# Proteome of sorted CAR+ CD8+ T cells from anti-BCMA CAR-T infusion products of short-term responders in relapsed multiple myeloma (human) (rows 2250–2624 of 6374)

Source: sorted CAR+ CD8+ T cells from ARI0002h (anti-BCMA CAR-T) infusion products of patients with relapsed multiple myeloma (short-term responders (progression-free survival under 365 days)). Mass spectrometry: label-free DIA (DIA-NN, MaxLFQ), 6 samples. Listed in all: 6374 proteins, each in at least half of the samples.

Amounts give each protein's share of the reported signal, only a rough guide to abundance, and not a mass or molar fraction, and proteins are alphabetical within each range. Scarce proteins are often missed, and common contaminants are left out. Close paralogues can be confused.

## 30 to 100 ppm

| symbol | name |
| --- | --- |
| AACS | Acetoacetyl-CoA synthetase |
| AARS2 | Alanine--tRNA ligase, mitochondrial |
| ABCC1 | Multidrug resistance-associated protein 1 |
| ABCF2 | ATP-binding cassette sub-family F member 2 |
| ABHD14B | Putative protein-lysine deacylase ABHD14B |
| ACADS | Short-chain specific acyl-CoA dehydrogenase, mitochondrial |
| ACOT8 | Acyl-coenzyme A thioesterase 8 |
| ACSF3 | Malonate--CoA ligase ACSF3, mitochondrial |
| ACSL1 | Long-chain-fatty-acid--CoA ligase 1 |
| ADISSP | Adipose-secreted signaling protein |
| AK4 | Adenylate kinase 4, mitochondrial |
| ALDH6A1 | Methylmalonate-semialdehyde/malonate-semialdehyde dehydrogenase [acylating], mitochondrial |
| ALG8 | Dolichyl pyrophosphate Glc1Man9GlcNAc2 alpha-1,3-glucosyltransferase |
| AMFR | E3 ubiquitin-protein ligase AMFR |
| AMZ2 | Archaemetzincin-2 |
| ANAPC1 | Anaphase-promoting complex subunit 1 |
| ANTXR2 | Anthrax toxin receptor 2 |
| AP1G2 | AP-1 complex subunit gamma-like 2 |
| AP1S1 | AP-1 complex subunit sigma-1A |
| AP1S2 | AP-1 complex subunit sigma-2 |
| ARAP1 | Arf-GAP with Rho-GAP domain, ANK repeat and PH domain-containing protein 1 |
| ARL8A | ADP-ribosylation factor-like protein 8A |
| ARMT1 | Damage-control phosphatase ARMT1 |
| ATL3 | Atlastin-3 |
| ATP6AP1 | V-type proton ATPase subunit S1 |
| ATP6V1C1 | V-type proton ATPase subunit C 1 |
| ATP6V1D | V-type proton ATPase subunit D |
| BAK1 | Bcl-2 homologous antagonist/killer |
| BAZ1A | Bromodomain adjacent to zinc finger domain protein 1A |
| BCAS2 | Pre-mRNA-splicing factor SPF27 |
| BCCIP | BRCA2 and CDKN1A-interacting protein |
| BIN1 | Myc box-dependent-interacting protein 1 |
| BMS1 | Ribosome biogenesis protein BMS1 homolog |
| BNIP1 | Vesicle transport protein SEC20 |
| BRD2 | Bromodomain-containing protein 2 |
| BROX | BRO1 domain-containing protein BROX |
| BUD13 | BUD13 homolog |
| BYSL | Bystin |
| C1D | Nuclear nucleic acid-binding protein C1D |
| CAPN7 | Calpain-7 |
| CARD11 | Caspase recruitment domain-containing protein 11 |
| CARMIL2 | Capping protein, Arp2/3 and myosin-I linker protein 2 |
| CASP4 | Caspase-4 |
| CCDC167 | Coiled-coil domain-containing protein 167 |
| CCDC86 | Coiled-coil domain-containing protein 86 |
| CCDC88B | Coiled-coil domain-containing protein 88B |
| CD58 | Lymphocyte function-associated antigen 3 |
| CDC16 | Cell division cycle protein 16 homolog |
| CDC40 | Pre-mRNA-processing factor 17 |
| CDCA5 | Sororin |
| CDK9 | Cyclin-dependent kinase 9 |
| CDKAL1 | Threonylcarbamoyladenosine tRNA methylthiotransferase |
| CDYL2 | Chromodomain Y-like protein 2 |
| CEMIP2 | Cell surface hyaluronidase CEMIP2 |
| CHAF1B | Chromatin assembly factor 1 subunit B |
| CHLSN | Protein cholesin |
| CHMP6 | Charged multivesicular body protein 6 |
| CLASP1 | CLIP-associating protein 1 |
| CMC2 | COX assembly mitochondrial protein 2 homolog |
| CMTM3 | CKLF-like MARVEL transmembrane domain-containing protein 3 |
| CMTR1 | Cap-specific mRNA (nucleoside-2'-O-)-methyltransferase 1 |
| CNOT2 | CCR4-NOT transcription complex subunit 2 |
| CNOT7 | CCR4-NOT transcription complex subunit 7 |
| CNOT9 | CCR4-NOT transcription complex subunit 9 |
| CNPY3 | Protein canopy homolog 3 |
| COMP | Cartilage oligomeric matrix protein |
| COPS5 | COP9 signalosome complex subunit 5 |
| COPS6 | COP9 signalosome complex subunit 6 |
| COX17 | Cytochrome c oxidase copper chaperone |
| CRKL | Crk-like protein |
| CRNKL1 | Crooked neck-like protein 1 |
| CSRP1 | Cysteine and glycine-rich protein 1 |
| CTSA | Lysosomal protective protein |
| CUL1 | Cullin-1 |
| CUL4B | Cullin-4B |
| CUL9 | Cullin-9 |
| CYBC1 | Cytochrome b-245 chaperone 1 |
| CYLD | Ubiquitin carboxyl-terminal hydrolase CYLD |
| CYTH1 | Cytohesin-1 |
| DAP3 | Small ribosomal subunit protein mS29 |
| DDX54 | ATP-dependent RNA helicase DDX54 |
| DENND1C | DENN domain-containing protein 1C |
| DENND4C | DENN domain-containing protein 4C |
| DGLUCY | D-glutamate cyclase, mitochondrial |
| DHRS4 | Dehydrogenase/reductase SDR family member 4 |
| DMAP1 | DNA methyltransferase 1-associated protein 1 |
| DNAAF5 | Dynein axonemal assembly factor 5 |
| DNAJB12 | DnaJ homolog subfamily B member 12 |
| DNAJC13 | DnaJ homolog subfamily C member 13 |
| DNAJC7 | DnaJ homolog subfamily C member 7 |
| DNASE2 | Deoxyribonuclease-2-alpha |
| DNTTIP1 | Deoxynucleotidyltransferase terminal-interacting protein 1 |
| DOCK11 | Dedicator of cytokinesis protein 11 |
| DPF2 | Zinc finger protein ubi-d4 |
| DPYD | Dihydropyrimidine dehydrogenase [NADP(+)] |
| DTX3L | E3 ubiquitin-protein ligase DTX3L |
| EARS2 | Nondiscriminating glutamyl-tRNA synthetase EARS2, mitochondrial |
| ECI2 | Enoyl-CoA delta isomerase 2 |
| EIF2B1 | Translation initiation factor eIF2B subunit alpha |
| EIF2B4 | Translation initiation factor eIF2B subunit delta |
| ELAC2 | Zinc phosphodiesterase ELAC protein 2 |
| EMC3 | ER membrane protein complex subunit 3 |
| EP400 | E1A-binding protein p400 |
| EPB41 | Protein 4.1 |
| EPPK1 | Epiplakin |
| EPS15 | Epidermal growth factor receptor substrate 15 |
| ERLIN2 | Erlin-2 |
| ETFDH | Electron transfer flavoprotein-ubiquinone oxidoreductase, mitochondrial |
| EZH2 | Histone-lysine N-methyltransferase EZH2 |
| FAM76B | Protein FAM76B |
| FBXO22 | F-box only protein 22 |
| FIBP | Acidic fibroblast growth factor intracellular-binding protein |
| FIP1L1 | Pre-mRNA 3'-end-processing factor FIP1 |
| FOXK1 | Forkhead box protein K1 |
| FOXK2 | Forkhead box protein K2 |
| FRG1 | Protein FRG1 |
| FUBP3 | Far upstream element-binding protein 3 |
| GAK | Cyclin-G-associated kinase |
| GBP4 | Guanylate-binding protein 4 |
| GGT1 | Glutathione hydrolase 1 proenzyme |
| GHITM | Growth hormone-inducible transmembrane protein |
| GIGYF2 | GRB10-interacting GYF protein 2 |
| GIT2 | ARF GTPase-activating protein GIT2 |
| GLRX5 | Glutaredoxin-related protein 5, mitochondrial |
| GMIP | GEM-interacting protein |
| GNE | Bifunctional UDP-N-acetylglucosamine 2-epimerase/N-acetylmannosamine kinase |
| GOSR1 | Golgi SNAP receptor complex member 1 |
| GPD2 | Glycerol-3-phosphate dehydrogenase, mitochondrial |
| GPKOW | G-patch domain and KOW motifs-containing protein |
| GPR89A/GPR89B | Golgi pH regulator A |
| GUSB | Beta-glucuronidase |
| H1-1 | Histone H1.1 |
| HCCS | Holocytochrome c-type synthase |
| HDAC2 | Histone deacetylase 2 |
| HDHD2 | Haloacid dehalogenase-like hydrolase domain-containing protein 2 |
| HECTD3 | E3 ubiquitin-protein ligase HECTD3 |
| HERC4 | Probable E3 ubiquitin-protein ligase HERC4 |
| HGS | Hepatocyte growth factor-regulated tyrosine kinase substrate |
| HIRIP3 | HIRA-interacting protein 3 |
| HK2 | Hexokinase-2 |
| HMGN4 | High mobility group nucleosome-binding domain-containing protein 4 |
| HPSE | Heparanase |
| HSD17B11 | Estradiol 17-beta-dehydrogenase 11 |
| HSD17B7 | 3-keto-steroid reductase/17-beta-hydroxysteroid dehydrogenase 7 |
| HSPA13 | Heat shock 70 kDa protein 13 |
| HSPA14 | Heat shock 70 kDa protein 14 |
| HTATIP2 | Protein HTATIP2 |
| IFI35 | Interferon-induced 35 kDa protein |
| IFITM1/IFITM3/IFITM2 | Interferon-induced transmembrane protein 1 |
| IMP4 | U3 small nucleolar ribonucleoprotein protein IMP4 |
| INTS3 | Integrator complex subunit 3 |
| IPO4 | Importin-4 |
| IPO8 | Importin-8 |
| IRGQ | Immunity-related GTPase family Q protein |
| ITPR1 | Inositol 1,4,5-trisphosphate-gated calcium channel ITPR1 |
| IVNS1ABP | Influenza virus NS1A-binding protein |
| JAGN1 | Protein jagunal homolog 1 |
| JPT1 | Jupiter microtubule associated homolog 1 |
| JUP | Junction plakoglobin |
| KDM2A | Lysine-specific demethylase 2A |
| KGD4 | Alpha-ketoglutarate dehydrogenase component 4 |
| KRI1 | Protein KRI1 homolog |
| LACTB | Serine beta-lactamase-like protein LACTB, mitochondrial |
| LAGE3 | EKC/KEOPS complex subunit LAGE3 |
| LANCL1 | Glutathione S-transferase LANCL1 |
| LARP4B | La-related protein 4B |
| LAS1L | Ribosomal biogenesis protein LAS1L |
| LNPK | Endoplasmic reticulum junction formation protein lunapark |
| LPCAT3 | Lysophospholipid acyltransferase 5 |
| LRRC8C | Volume-regulated anion channel subunit LRRC8C |
| LSM8 | U6 snRNA-associated Sm-like protein LSm8 |
| LYPLAL1 | Lysophospholipase-like protein 1 |
| LYRM7 | Complex III assembly factor LYRM7 |
| MAPKAPK3 | MAP kinase-activated protein kinase 3 |
| MAX | Protein max |
| MBP | Myelin basic protein |
| MCMBP | Mini-chromosome maintenance complex-binding protein |
| MECP2 | Methyl-CpG-binding protein 2 |
| MFSD10 | Major facilitator superfamily domain-containing protein 10 |
| MGAT1 | Alpha-1,3-mannosyl-glycoprotein 2-beta-N-acetylglucosaminyltransferase |
| MIA2 | Melanoma inhibitory activity protein 2 |
| MICAL2 | [F-actin]-monooxygenase MICAL2 |
| MIEN1 | Migration and invasion enhancer 1 |
| MOB4 | MOB-like protein phocein |
| MRPL13 | Large ribosomal subunit protein uL13m |
| MRPL17 | Large ribosomal subunit protein bL17m |
| MRPL24 | Large ribosomal subunit protein uL24m |
| MRPL39 | Large ribosomal subunit protein mL39 |
| MRPL4 | Large ribosomal subunit protein uL4m |
| MRPL41 | Large ribosomal subunit protein mL41 |
| MRPL43 | Large ribosomal subunit protein mL43 |
| MRPL47 | Large ribosomal subunit protein uL29m |
| MRPS14 | Small ribosomal subunit protein uS14m |
| MRPS17 | Small ribosomal subunit protein uS17m |
| MRPS18B | Small ribosomal subunit protein mS40 |
| MRPS27 | Small ribosomal subunit protein mS27 |
| MRPS31 | Small ribosomal subunit protein mS31 |
| MRPS7 | Small ribosomal subunit protein uS7m |
| MTA1 | Metastasis-associated protein MTA1 |
| MTMR6 | Phosphatidylinositol-3,5-bisphosphate 3-phosphatase MTMR6 |
| MTX1 | Metaxin-1 |
| MVK | Mevalonate kinase |
| MYO1C | Unconventional myosin-Ic |
| MYO5A | Unconventional myosin-Va |
| NACC1 | Nucleus accumbens-associated protein 1 |
| NCBP3 | Nuclear cap-binding protein subunit 3 |
| NCK1 | SH2/SH3 adapter protein NCK1 |
| NCOA5 | Nuclear receptor coactivator 5 |
| NDUFA12 | NADH dehydrogenase [ubiquinone] 1 alpha subcomplex subunit 12 |
| NDUFA6 | NADH dehydrogenase [ubiquinone] 1 alpha subcomplex subunit 6 |
| NDUFAF4 | NADH dehydrogenase [ubiquinone] 1 alpha subcomplex assembly factor 4 |
| NDUFB6 | NADH dehydrogenase [ubiquinone] 1 beta subcomplex subunit 6 |
| NDUFS6 | NADH dehydrogenase [ubiquinone] iron-sulfur protein 6, mitochondrial |
| NEK7 | Serine/threonine-protein kinase Nek7 |
| NELFB | Negative elongation factor B |
| NFATC2IP | NFATC2-interacting protein |
| NFYC | Nuclear transcription factor Y subunit gamma |
| NGDN | Neuroguidin |
| NIF3L1 | NIF3-like protein 1 |
| NIT2 | Omega-amidase NIT2 |
| NOL10 | Nucleolar protein 10 |
| NOL11 | Nucleolar protein 11 |
| NOP53 | Ribosome biogenesis protein NOP53 |
| NPC1 | NPC intracellular cholesterol transporter 1 |
| NQO2 | Ribosyldihydronicotinamide dehydrogenase [quinone] |
| NSA2 | Ribosome biogenesis protein NSA2 homolog |
| NT5DC1 | 5'-nucleotidase domain-containing protein 1 |
| NTPCR | Cancer-related nucleoside-triphosphatase |
| NUBP1 | Cytosolic Fe-S cluster assembly factor NUBP1 |
| NUDCD2 | NudC domain-containing protein 2 |
| NUDT19 | Acyl-coenzyme A diphosphatase NUDT19 |
| NUP37 | Nucleoporin Nup37 |
| NXF1 | Nuclear RNA export factor 1 |
| PACS1 | Phosphofurin acidic cluster sorting protein 1 |
| PAFAH1B2 | Platelet-activating factor acetylhydrolase IB subunit alpha2 |
| PAXX | Protein PAXX |
| PBK | Lymphokine-activated killer T-cell-originated protein kinase |
| PCCB | Propionyl-CoA carboxylase beta chain, mitochondrial |
| PDF | Peptide deformylase, mitochondrial |
| PECAM1 | Platelet endothelial cell adhesion molecule |
| PELP1 | Proline-, glutamic acid- and leucine-rich protein 1 |
| PEX14 | Peroxisomal membrane protein PEX14 |
| PHF6 | PHD finger protein 6 |
| PHF8 | Histone lysine demethylase PHF8 |
| PHIP | PH-interacting protein |
| PIGU | GPI-anchor transamidase component PIGU |
| PITRM1 | Presequence protease, mitochondrial |
| PKN1 | Serine/threonine-protein kinase N1 |
| PNKP | Bifunctional polynucleotide phosphatase/kinase |
| PNO1 | RNA-binding protein PNO1 |
| POGZ | Pogo transposable element with ZNF domain |
| POLA1 | DNA polymerase alpha catalytic subunit |
| POLE3 | DNA polymerase epsilon subunit 3 |
| POLR1A | DNA-directed RNA polymerase I subunit RPA1 |
| POLR1C | DNA-directed RNA polymerases I and III subunit RPAC1 |
| POLR1E | DNA-directed RNA polymerase I subunit RPA49 |
| POM121C | Nuclear envelope pore membrane protein POM 121C |
| PPCS | Phosphopantothenate--cysteine ligase |
| PPP1R3D | Protein phosphatase 1 regulatory subunit 3D |
| PPP1R8 | Nuclear inhibitor of protein phosphatase 1 |
| PPP4R3A | Serine/threonine-protein phosphatase 4 regulatory subunit 3A |
| PRCP | Lysosomal Pro-X carboxypeptidase |
| PRKAA1 | 5'-AMP-activated protein kinase catalytic subunit alpha-1 |
| PRKCA | Protein kinase C alpha type |
| PRKD2 | Serine/threonine-protein kinase D2 |
| PRKRA | Interferon-inducible double-stranded RNA-dependent protein kinase activator A |
| PRPF38B | Pre-mRNA-splicing factor 38B |
| PRPS2 | Ribose-phosphate pyrophosphokinase 2 |
| PSPH | Phosphoserine phosphatase |
| PSTPIP2 | Proline-serine-threonine phosphatase-interacting protein 2 |
| PTGES2 | Prostaglandin E synthase 2 |
| PTPN11 | Tyrosine-protein phosphatase non-receptor type 11 |
| PWP1 | Periodic tryptophan protein 1 homolog |
| RAB2B | Ras-related protein Rab-2B |
| RAB39B | Ras-related protein Rab-39B |
| RAB5B | Ras-related protein Rab-5B |
| RAB9A | Ras-related protein Rab-9A |
| RABGGTA | Geranylgeranyl transferase type-2 subunit alpha |
| RABGGTB | Geranylgeranyl transferase type-2 subunit beta |
| RAD23A | UV excision repair protein RAD23 homolog A |
| RB1 | Retinoblastoma-associated protein |
| RBM34 | RNA-binding protein 34 |
| RBM42 | RNA-binding protein 42 |
| RBM5 | RNA-binding protein 5 |
| RFC1 | Replication factor C subunit 1 |
| RFTN1 | Raftlin |
| RMDN1 | Regulator of microtubule dynamics protein 1 |
| RNF114 | E3 ubiquitin-protein ligase RNF114 |
| RNMT | mRNA cap guanine-N(7) methyltransferase |
| RP2 | Protein XRP2 |
| RRP8 | Ribosomal RNA-processing protein 8 |
| S1PR4 | Sphingosine 1-phosphate receptor 4 |
| SARS2 | Serine--tRNA ligase, mitochondrial |
| SBF1 | Myotubularin-related protein 5 |
| SCAF4 | SR-related and CTD-associated factor 4 |
| SDAD1 | Protein SDA1 homolog |
| SDF2L1 | Stromal cell-derived factor 2-like protein 1 |
| SELL | L-selectin |
| SEPHS1 | Selenide, water dikinase 1 |
| SERPINB8 | Serpin B8 |
| SGPL1 | Sphingosine-1-phosphate lyase 1 |
| SH3BGRL | Adapter SH3BGRL |
| SH3GL1 | Endophilin-A2 |
| SH3GLB2 | Endophilin-B2 |
| SHMT1 | Serine hydroxymethyltransferase, cytosolic |
| SLC16A3 | Monocarboxylate transporter 4 |
| SLC25A4 | ADP/ATP translocase 1 |
| SLC35A4 | SLC35A4 upstream open reading frame protein |
| SMAP | Small acidic protein |
| SMARCA4 | SWI/SNF-related matrix-associated actin-dependent regulator of chromatin subfamily A member 4 |
| SMPD4 | Sphingomyelin phosphodiesterase 4 |
| SNX27 | Sorting nexin-27 |
| SOAT1 | Sterol O-acyltransferase 1 |
| SOD2 | Superoxide dismutase [Mn], mitochondrial |
| SORL1 | Sortilin-related receptor |
| SP140 | Nuclear body protein SP140 |
| SPC24 | Kinetochore protein Spc24 |
| SQLE | Squalene monooxygenase |
| SREK1 | Splicing regulatory glutamine/lysine-rich protein 1 |
| SRPK2 | SRSF protein kinase 2 |
| STAG2 | Cohesin subunit SA-2 |
| STAMBP | STAM-binding protein |
| STAT2 | Signal transducer and activator of transcription 2 |
| STAT4 | Signal transducer and activator of transcription 4 |
| STAT5B | Signal transducer and activator of transcription 5B |
| SUMF2 | Inactive C-alpha-formylglycine-generating enzyme 2 |
| SYNE1 | Nesprin-1 |
| TANK | TRAF family member-associated NF-kappa-B activator |
| TBK1 | Serine/threonine-protein kinase TBK1 |
| TBRG4 | FAST kinase domain-containing protein 4 |
| TDRKH | Tudor and KH domain-containing protein |
| THOC5 | THO complex subunit 5 |
| TIMM17B | Mitochondrial import inner membrane translocase subunit Tim17-B |
| TIMM23 | Mitochondrial import inner membrane translocase subunit Tim23 |
| TMED4 | Transmembrane emp24 domain-containing protein 4 |
| TMED7 | Transmembrane emp24 domain-containing protein 7 |
| TMEM11 | Transmembrane protein 11, mitochondrial |
| TMX2 | Thioredoxin-related transmembrane protein 2 |
| TNFAIP8 | Tumor necrosis factor alpha-induced protein 8 |
| TNPO3 | Transportin-3 |
| TOR1B | Torsin-1B |
| TPD52 | Tumor protein D52 |
| TRAPPC1 | Trafficking protein particle complex subunit 1 |
| TRAPPC5 | Trafficking protein particle complex subunit 5 |
| TRIM26 | Tripartite motif-containing protein 26 |
| TRIP12 | E3 ubiquitin-protein ligase TRIP12 |
| TRMT10C | tRNA methyltransferase 10 homolog C |
| TRNT1 | CCA tRNA nucleotidyltransferase 1, mitochondrial |
| TST | Thiosulfate sulfurtransferase |
| UBAC2 | Ubiquitin-associated domain-containing protein 2 |
| UBE2S | Ubiquitin-conjugating enzyme E2 S |
| UBL4A | Ubiquitin-like protein 4A |
| UBR4 | E3 ubiquitin-protein ligase UBR4 |
| UBR7 | Putative E3 ubiquitin-protein ligase UBR7 |
| UFM1 | Ubiquitin-fold modifier 1 |
| URB2 | Unhealthy ribosome biogenesis protein 2 homolog |
| URI1 | Unconventional prefoldin RPB5 interactor 1 |
| USP11 | Ubiquitin carboxyl-terminal hydrolase 11 |
| USP47 | Ubiquitin carboxyl-terminal hydrolase 47 |
| UTP18 | U3 small nucleolar RNA-associated protein 18 homolog |
| UTP6 | U3 small nucleolar RNA-associated protein 6 homolog |
| VAMP7 | Vesicle-associated membrane protein 7 |
| VCL | Vinculin |
| VKORC1L1 | Vitamin K epoxide reductase complex subunit 1-like protein 1 |
| VPS45 | Vacuolar protein sorting-associated protein 45 |
| WDHD1 | WD repeat and HMG-box DNA-binding protein 1 |
| WDR33 | pre-mRNA 3' end processing protein WDR33 |
| WDR36 | WD repeat-containing protein 36 |
| WDR76 | WD repeat-containing protein 76 |
| XRN1 | 5'-3' exoribonuclease 1 |
| YTHDF2 | YTH domain-containing family protein 2 |
| YY1 | Transcriptional repressor protein YY1 |
| ZNF143 | Zinc finger protein 143 |
| ZNF638 | Zinc finger protein 638 |
| ZNF706 | Zinc finger protein 706 |